Acidic and sugar metabolites of pustular stromatolite mats from Shark Bay (negative-mode LC-MS)

Pustular mats are one of the microbial mat types that build stromatolites in the hypersaline waters of Hamelin Pool, Western Australia. Field samples preserved in RNAlater were extracted. The extracts were profiled by reversed-phase LC-MS in negative ionisation mode.

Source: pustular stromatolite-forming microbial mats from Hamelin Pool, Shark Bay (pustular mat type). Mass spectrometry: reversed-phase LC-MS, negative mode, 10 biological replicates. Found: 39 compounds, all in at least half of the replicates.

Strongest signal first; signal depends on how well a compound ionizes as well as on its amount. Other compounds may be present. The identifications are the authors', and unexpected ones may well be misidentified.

- Glucose or Fructose
- Gluconic acid or Gulonolactone
- Disaccharide
- Glutamic acid
- Succinic acid
- Lactic acid
- Aspartic acid
- Glucuronic acid or Glucuronolactone or Galacturonic acid
- N-Acetylserotonin
- Xanthine
- 3-Hydroxydecanoic acid
- Pyroglutamic acid
- Guanosine
- N-Acetylleucine
- Hexose
- Glyceric acid
- N-Acetylmannosamine
- Malic acid
- 3-Methyladipic acid
- Uridine
- Hypoxanthine
- N-Acetylglutamic acid
- Cysteinesulfinic acid
- Ethylmalonic acid
- Adenine
- Inosine
- 4-Hydroxybenzaldehyde
- Pentose
- Guanine
- Uric acid
- 6-Hydroxycaproic acid
- Tyrosine
- N-Methylglutamic acid
- Deoxyuridine
- Anthranilic acid
- 3-(2-Hydroxyphenyl)propanoic acid
- Sulfoacetaldehyde
- 3-Aminosalicylic acid
- 2,4-Dihydroxypteridine

Glutamic, succinic and lactic acid come next. Samples were held in a salt-based preservative, so some signals may include reagent background.